# Blood plasma proteome of mice fed human-type fat-rich or low-fat diets

Mice were fed, at energy balance, diets modelled on human diets rich in saturated or polyunsaturated fat, or a low-fat control diet. Their blood plasma was digested in an automated, high-throughput workflow and analysed by label-free mass spectrometry. This page pools all the diet groups to show which proteins dominate mouse plasma.

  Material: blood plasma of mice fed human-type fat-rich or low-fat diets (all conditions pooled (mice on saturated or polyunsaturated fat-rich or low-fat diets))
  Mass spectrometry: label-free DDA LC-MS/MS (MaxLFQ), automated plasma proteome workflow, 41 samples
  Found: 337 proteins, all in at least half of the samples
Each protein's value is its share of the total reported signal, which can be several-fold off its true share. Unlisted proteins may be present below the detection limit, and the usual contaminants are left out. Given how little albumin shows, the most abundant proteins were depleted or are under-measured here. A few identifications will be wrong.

  Alb [P07724] [13%]
  Pzp [Q61838] [11%]
  Tf [Q921I1] [6.4%]
  Apoa1 [Q00623] [5.9%]
  Serpina1a [P07758] [5.3%]
  Mug1 [P28665] [4.4%]
  C3 [P01027] [3.7%]
  Apoa4 [P06728] [2.8%]
  Fga [E9PV24] [2.7%]
  Fgg [Q8VCM7] [2.2%]
  Ces1c [P23953] [2.1%]
  Fgb [Q8K0E8] [2%]
  Fn1 [P11276] [1.7%]
  Ttr [P07309] [1.6%]
  Serpina3m [Q03734] [1.5%]
  Hpx [Q91X72] [1.4%]
  Serpina1b [P22599] [1.4%]
  Serpina3k [P07759] [1.4%]
  Apoe [P08226] [1.2%]
  Apoa2 [P09813] [1.2%]
  Gsn [P13020] [1.2%]
  Cp [Q61147] [1.2%]
  Serpinc1 [P32261] [1%]
  Hbb-b1 [P02088] [1%]
  Gc [P21614] [0.99%]
  Kng1 [O08677] [0.91%]
  Hba [P01942] [0.84%]
  Ighm [P01872] [0.84%]
  Serpina1d [Q00897] [0.84%]
  Serpina1e [Q00898] [0.8%]
  H2-Q10 [P01898] [0.64%]
  Itih2 [Q61703] [0.58%]
  Cfh [P06909] [0.55%]
  Itih4 [E9PVD2] [0.53%]
  Serpinf2 [Q61247] [0.53%]
  Igkc [P01837] [0.49%]
  Clu [Q06890] [0.46%]
  C5 [P06684] [0.46%]
  Ighg2b [A0A075B5P3] [0.45%]
  Cfb [P04186] [0.45%]
  Ahsg [P29699] [0.44%]
  Apoc1 [P34928] [0.41%]
  Pon1 [P52430] [0.4%]
  C4b [P01029] [0.39%]
  Plg [P20918] [0.39%]
  Ighg3 [P03987] [0.3%]
  F2 [P19221] [0.28%]
  Itih1 [Q61702] [0.28%]
  Inhca [Q9DBD0] [0.28%]
  Mup14 [A2CEK7] [0.27%]
  Serpina6 [Q06770] [0.27%]
  Apoc3 [P33622] [0.26%]
  Gpld1 [O70362] [0.26%]
  Ighg1 [P01868] [0.26%]
  Serping1 [P97290] [0.25%]
  Klkb1 [P26262] [0.24%]
  Hp [Q61646] [0.21%]
  Hrg [Q9ESB3] [0.21%]
  Cfi [Q61129] [0.19%]
  Itih3 [Q61704] [0.19%]
  C7 [D3YXF5] [0.18%]
  Afm [O89020] [0.18%]
  Vtn [P29788] [0.18%]
  Apoh [Q01339] [0.17%]
  Cpn2 [Q9DBB9] [0.16%]
  P06330 Ig heavy chain V region AC38 205.12 [0.16%]
  Saa4 [P31532] [0.16%]
  Ighg2c [P01864] [0.16%]
  B2m [P01887] [0.15%]
  Azgp1 [Q64726] [0.15%]
  Cfd [P03953] [0.14%]
  Orm1 [Q60590] [0.14%]
  Apoc2 [Q05020] [0.14%]
  Cpn1 [Q9JJN5] [0.13%]
  Lcat [P16301] [0.12%]
  Fetub [Q9QXC1] [0.12%]
  F13a1 [Q8BH61] [0.11%]
  Serpind1 [P49182] [0.11%]
  Lum [P51885] [0.099%]
  Serpina3n [Q91WP6] [0.097%]
  Igha [P01878] [0.097%]
  Qsox1 [Q8BND5] [0.094%]
  F12 [Q80YC5] [0.092%]
  Pltp [P55065] [0.09%]
  Serpina10 [Q8R121] [0.087%]
  Rbp4 [Q00724] [0.087%]
  C8b [Q8BH35] [0.086%]
  Apob [E9Q414] [0.08%]
  Lrg1 [Q91XL1] [0.08%]
  Mgam [B5THE2] [0.077%]
  Gpx3 [P46412] [0.076%]
  C9 [P06683] [0.075%]
  C8a [Q8K182] [0.074%]
  Igkv19-93 [A0A0G2JFZ3] [0.073%]
  C6 [E9Q6D8] [0.073%]
  Igkv1-99 [F6XWB2] [0.073%]
  Igkv5-39 [A0A075B5M7] [0.069%]
  Il1rap [Q61730] [0.069%]
  Agt [P11859] [0.069%]
  Adipoq [Q60994] [0.067%]
  Egfr [Q01279] [0.066%]
  Serpina7 [P61939] [0.063%]
  P01645 Ig kappa chain V-V region HP 93G7 [0.062%]
  Actb/Actg1 [P60710] [0.055%]
  Mbl2 [P41317] [0.054%]
  Apom [Q9Z1R3] [0.054%]
  Selenop [P70274] [0.053%]
  Serpinf1 [P97298] [0.053%]
  F10 [O88947] [0.053%]
  Mup20 [Q5FW60] [0.051%]
  C8g [Q8VCG4] [0.051%]
  Cd5l [Q9QWK4] [0.049%]
  Masp2 [Q91WP0] [0.049%]
  Apod [P51910] [0.046%]
  F13b [Q07968] [0.045%]
  Lifr [P42703] [0.044%]
  Igkv6-13 [A0A075B5N7] [0.042%]
  Igkv3-2 [P01654] [0.04%]
  Ces1b [D3Z5G7] [0.04%]
  Ighv6-3 [A0A075B5T2] [0.038%]
  Rassf8 [Q8CJ96] [0.037%]
  Pglyrp2 [Q8VCS0] [0.037%]
  Mbl1 [P39039] [0.037%]
  P01843 Ig lambda-1 chain C region [0.036%]
  C1s1/C1s2 [Q8CG14] [0.035%]
  Ighv1-72/Ighv1-62-3 [P06328] [0.034%]
  Apoc4 [Q61268] [0.033%]
  C4bpa [P08607] [0.033%]
  Ighv6-6 [A0A075B5T3] [0.032%]
  Iglv1 [P01723] [0.032%]
  Ecm1 [Q61508] [0.032%]
  Igkv12-41 [P01635] [0.031%]
  Cfhr4 [E9PUM5] [0.029%]
  Igkv1-133 [A0A0B4J1H8] [0.029%]
  Cpb2 [Q9JHH6] [0.029%]
  Ighv1-31 [A0A075B5V1] [0.028%]
  Kng2 [Q6S9I0] [0.026%]
  C1ra/C1rb [Q8CG16] [0.026%]
  Fcn1 [O70165] [0.026%]
  Crp [P14847] [0.025%]
  Jchain [P01592] [0.025%]
  Mup2 [P11589] [0.025%]
  Apon [G3X9D6] [0.024%]
  Gp1ba [O35930] [0.024%]
  P01638 Ig kappa chain V-V region L6 [0.024%]
  F5 [O88783] [0.024%]
  Igfals [P70389] [0.023%]
  Ca2 [P00920] [0.022%]
  Igkv4-59 [P04944] [0.021%]
  Amy1 [P00687] [0.021%]
  Sptbn4 [E9PZC2] [0.021%, detected in 37 of 41]
  AI182371 [A2AS37] [0.021%]
  Igkv9-124 [A0A075B5K2] [0.019%]
  Ambp [Q07456] [0.019%]
  Igkv13-85 [A0A075B666] [0.019%]
  Mup3 [P04939] [0.018%]
  Ighv1-81 [A0A075B5Y4] [0.018%]
  Tfrc [Q62351] [0.017%]
  Igkv9-120 [P01639] [0.017%]
  Ighv7-1 [A0A075B5S2] [0.016%]
  Ces2e [Q8BK48] [0.016%]
  Ctsb [P10605] [0.016%]
  C1qc [Q02105] [0.015%]
  Igkv5-48 [P01642] [0.015%]
  Igkv4-72 [A0A0B4J1I4] [0.015%]
  Iglc2 [P01844] [0.015%]
  Igkv8-27 [A0A075B5N4] [0.015%]
  P01636 Ig kappa chain V-V region MOPC 149 [0.015%, detected in 39 of 41]
  Pla2g7 [Q60963] [0.014%]
  Csf1r [P09581] [0.014%]
  Pi16 [Q9ET66] [0.014%]
  Ighv1-82 [A0A0B4J1J7] [0.014%]
  Ighv9-3 [A0A0B4J1J5] [0.013%]
  Tcn2 [O88968] [0.013%]
  Masp1 [P98064] [0.013%]
  P01666 Ig kappa chain V-III region PC 7183 [0.011%]
  Igkv2-109 [P03976] [0.011%]
  Pkm [P52480] [0.011%]
  Igkv4-63 [A0A075B5M1] [0.011%, detected in 40 of 41]
  Ighv7-3 [A0A075B5R2] [0.011%]
  Ace [P09470] [0.01%]
  Cfp [P11680] [0.01%]
  Efemp1 [Q8BPB5] [0.01%]
  Ighv1-76 [A0A0B4J1N0] [0.01%, detected in 39 of 41]
  Hgfac [Q9R098] [0.01%]
  Sod3 [O09164] [0.0094%]
  Igkv3-10 [P01663] [0.009%]
  Ighv1-78 [A0A075B674] [0.0087%]
  Cpq [Q9WVJ3] [0.0087%]
  Igkv8-28 [A0A075B5N3] [0.0086%]
  C1qa [P98086] [0.0084%]
  Bche [Q03311] [0.0081%]
  Igkv2-137 [P01630] [0.0081%, detected in 40 of 41]
  Igkv4-53 [A0A075B677] [0.008%]
  Pros1 [Q08761] [0.0079%]
  Proc [P33587] [0.0078%]
  C1qb [P14106] [0.0076%]
  Ighv1-15 [A0A0A6YXA5] [0.0076%, detected in 40 of 41]
  Ighv4-1 [P01812] [0.0075%]
  Man2b1 [O09159] [0.0075%]
  Igkv6-29 [A0A0G2JEI6] [0.0075%]
  Vcam1 [P29533] [0.0074%]
  Ighv5-16 [A0A075B5R0] [0.0073%]
  Igkv8-16 [P84750] [0.0073%, detected in 40 of 41]
  Cfhr1 [Q61406] [0.0073%]
  Ighv14-3 [A0A075B5R9] [0.0068%]
  Ighv8-8 [A0A0A6YXQ0] [0.0067%, detected in 35 of 41]
  Ighv1-18 [A0A0A6YXN4] [0.0066%, detected in 39 of 41]
  Igkv4-86 [P01679] [0.0065%]
  Igkv16-104 [A0A0B4J1I1] [0.0063%, detected in 40 of 41]
  Btd [Q8CIF4] [0.0063%]
  Habp2 [Q8K0D2] [0.006%]
  P01671 Ig kappa chain V-III region PC 7175 [0.006%]
  Fbln1 [Q08879] [0.0056%]
  Krtdap [Q3V2T4] [0.0056%, detected in 37 of 41]
  Mb [P04247] [0.0055%]
  Ighv1-80 [A0A075B5Y3] [0.0055%, detected in 38 of 41]
  Igkv4-57 [A0A0A6YYE7] [0.0054%]
  Ighv10-3 [A0A075B5T6] [0.0054%]
  Apcs [P12246] [0.0053%, detected in 40 of 41]
  Ighv1-62-2 [A0A075B680] [0.0052%, detected in 40 of 41]
  Cst3 [P21460] [0.005%]
  Ighv5-9-1 [A0A0A6YVS4] [0.005%]
  Man1a1 [P45700] [0.005%]
  Proz [Q9CQW3] [0.0048%]
  Ighv1-55 [A0A075B5W6] [0.0047%, detected in 38 of 41]
  Psap [Q61207] [0.0043%]
  H2-Q4 [Q8HWB2] [0.004%]
  Ighv1-77 [A0A0B4J1M0] [0.0037%, detected in 40 of 41]
  Ighv8-5 [A0A0A6YY60] [0.0037%, detected in 39 of 41]
  C2 [P21180] [0.0037%]
  Ighv2-9-1 [P01820] [0.0035%]
  Ighv1-9 [A0A0A6YW37] [0.0035%, detected in 36 of 41]
  P18528 Ig heavy chain V region 6.96 [0.0034%]
  Ighv5-4 [A0A075B5P9] [0.0033%, detected in 36 of 41]
  Ighv1-5 [A0A075B5T5] [0.0032%, detected in 34 of 41]
  Pcyox1 [Q9CQF9] [0.0032%]
  Igkv3-7 [A0A075B5N9] [0.0032%, detected in 38 of 41]
  Ighv10-1 [A0A0B4J1J6] [0.0032%, detected in 33 of 41]
  Iglv2 [P01728] [0.0032%, detected in 40 of 41]
  Thbs1 [P35441] [0.003%, detected in 36 of 41]
  Spp2 [Q8K1I3] [0.003%, detected in 40 of 41]
  Psma5 [Q9Z2U1] [0.003%]
  Flt4 [P35917] [0.0029%]
  Cela1 [Q91X79] [0.0029%]
  F9 [P16294] [0.0029%]
  Cst6 [Q9D1B1] [0.0028%, detected in 40 of 41]
  Ifnar2 [O35664] [0.0028%]
  Albfm1 [F8VQ07] [0.0028%]
  Ighv1-39 [A0A075B5V5] [0.0028%, detected in 38 of 41]
  Ighv14-2 [A0A075B5R7] [0.0026%, detected in 35 of 41]
  Cdh5 [P55284] [0.0026%, detected in 40 of 41]
  Mst1 [P26928] [0.0026%]
  Scgb1a1 [Q06318] [0.0025%]
  Ighv1-22 [A0A075B5U7] [0.0022%, detected in 38 of 41]
  Ighv5-15 [A0A0A6YWC7] [0.0021%, detected in 35 of 41]
  Dtna/Dtnb [Q9D2N4] [0.0021%, detected in 38 of 41]
  Igkv6-17 [P01633] [0.0021%, detected in 39 of 41]
  Aldoa [P05064] [0.0021%]
  Lyz2/Lyz1 [P08905] [0.002%, detected in 33 of 41]
  Ighv1-47 [A0A075B5V8] [0.002%, detected in 31 of 41]
  Ighv5-17 [A0A075B5R1] [0.002%, detected in 40 of 41]
  Vnn1 [Q9Z0K8] [0.002%, detected in 34 of 41]
  Thbs4 [Q9Z1T2] [0.0019%]
  Lipc [P27656] [0.0019%]
  Sell [P18337] [0.0018%]
  Ighv1-42 [A0A075B5V6] [0.0018%, detected in 29 of 41]
  Sparcl1 [P70663] [0.0018%, detected in 40 of 41]
  Clec3b [P43025] [0.0018%, detected in 39 of 41]
  Ighv14-1 [A0A075B5R4] [0.0016%, detected in 34 of 41]
  Clec11a [O88200] [0.0016%, detected in 40 of 41]
  Igkv14-126 [A0A075B5K0] [0.0016%, detected in 33 of 41]
  Pf4 [Q9Z126] [0.0016%, detected in 39 of 41]
  Ighv9-4 [A0A075B5S9] [0.0015%, detected in 33 of 41]
  Ighv1-58 [A0A075B5W9] [0.0015%, detected in 37 of 41]
  Hspa5 [P20029] [0.0015%]
  Saa1 [P05366] [0.0015%, detected in 31 of 41]
  Ppic [P30412] [0.0014%, detected in 39 of 41]
  F7 [P70375] [0.0014%, detected in 40 of 41]
  Napsa [O09043] [0.0014%, detected in 40 of 41]
  Igkv2-112 [P01627] [0.0014%, detected in 31 of 41]
  C1qtnf3 [Q9ES30] [0.0013%, detected in 39 of 41]
  Postn [Q62009] [0.0012%, detected in 38 of 41]
  Ctse [P70269] [0.0012%, detected in 34 of 41]
  Col1a1 [P11087] [0.0012%, detected in 39 of 41]
  Ighv1-20 [A0A0A6YX66] [0.0012%, detected in 33 of 41]
  Nrp1 [P97333] [0.0011%, detected in 26 of 41]
  Tmsb4x/Tmsb10 [P20065] [0.0011%, detected in 36 of 41]
  Prdx2 [Q61171] [0.0011%]
  Apof [Q91V80] [0.001%, detected in 40 of 41]
  Iglc3 [P01845] [0.001%, detected in 35 of 41]
  Ighv8-12 [A0A0G2JDE1] [0.001%, detected in 32 of 41]
  Cdh1 [P09803] [0.001%, detected in 36 of 41]
  Loxl1 [P97873] [0.00095%, detected in 34 of 41]
  Lbp [Q61805] [0.00093%, detected in 39 of 41]
  Cd44 [P15379] [0.00091%, detected in 35 of 41]
  Ighv1-61 [P01749] [0.00089%, detected in 23 of 41]
  S100a8 [P27005] [0.00089%, detected in 38 of 41]
  Igkv7-33 [P01632] [0.00087%, detected in 21 of 41]
  Ighv9-1 [A0A075B5S1] [0.00086%, detected in 28 of 41]
  Ncam1 [P13595] [0.00084%, detected in 39 of 41]
  Cgref1 [Q8R1U2] [0.00083%, detected in 28 of 41]
  Ggh [Q9Z0L8] [0.00082%, detected in 33 of 41]
  Antxr2 [Q6DFX2] [0.00079%, detected in 39 of 41]
  Ptprg [Q05909] [0.00076%, detected in 35 of 41]
  Psma6 [Q9QUM9] [0.00074%, detected in 39 of 41]
  Colec11 [Q3SXB8] [0.00074%, detected in 34 of 41]
  Igkv3-1 [A0A075B5P1] [0.00072%, detected in 31 of 41]
  Chga [P26339] [0.00071%, detected in 32 of 41]
  Psma7/Psma8 [Q9Z2U0] [0.00067%, detected in 35 of 41]
  Aldob [Q91Y97] [0.00066%, detected in 37 of 41]
  Ltf [P08071] [0.00065%, detected in 34 of 41]
  Ctss [O70370] [0.00065%, detected in 38 of 41]
  Ighv13-2 [A0A087WPN7] [0.00064%, detected in 31 of 41]
  Ighv9-2 [A0A0B4J1J4] [0.00059%, detected in 27 of 41]
  Spp1 [P10923] [0.00058%, detected in 38 of 41]
  Serpina3c [P29621] [0.00055%, detected in 29 of 41]
  Psma1 [Q9R1P4] [0.00054%, detected in 27 of 41]
  Ces2c [Q91WG0] [0.00051%, detected in 21 of 41]
  Igfbp3 [P47878] [0.00049%, detected in 37 of 41]
  Iglv3 [A0A0B4J1K5] [0.00048%, detected in 35 of 41]
  Psma3 [O70435] [0.00044%, detected in 34 of 41]
  Nell1 [Q2VWQ2] [0.00043%, detected in 33 of 41]
  Ywhaz/Ywhag/Ywhae/… [P63101] [0.00037%, detected in 31 of 41]
  Ca1 [P13634] [0.00037%, detected in 26 of 41]
  Igkv12-98 [A0A0G2JGF9] [0.00036%, detected in 23 of 41]
  Psmb2 [Q9R1P3] [0.00035%, detected in 26 of 41]
  Fcgbp [E9Q9C6] [0.00035%, detected in 26 of 41]
  Ighv5-9 [A0A075B5Q2] [0.00034%, detected in 29 of 41]
  Ctsa [P16675] [0.00031%, detected in 22 of 41]
  Anpep [P97449] [0.00031%, detected in 21 of 41]
  Olfm1 [O88998] [0.0003%, detected in 28 of 41]
  Vwf [Q8CIZ8] [0.00029%, detected in 23 of 41]
  Fbln5 [Q9WVH9] [0.00023%, detected in 22 of 41]
  Sod1 [P08228] [0.00021%, detected in 23 of 41]
  Ces3a/Ces3b [Q63880] [0.0002%, detected in 26 of 41]
  Icam1 [P13597] [0.00015%, detected in 21 of 41]

Liver-secreted proteins lead the list: albumin, transferrin, apolipoproteins A-I and A-IV, several alpha-1-antitrypsin and serine protease inhibitor isoforms, fibrinogen chains and complement C3. Pregnancy zone protein and murinoglobulin-1 are alpha-2-macroglobulin-family inhibitors that are abundant in mouse plasma, and carboxylesterase 1C is a liver esterase that rodents secrete into the blood. Haemoglobin chains near one percent suggest some red cell lysis during sampling. Values are each protein's share of the total measured intensity, not absolute concentrations.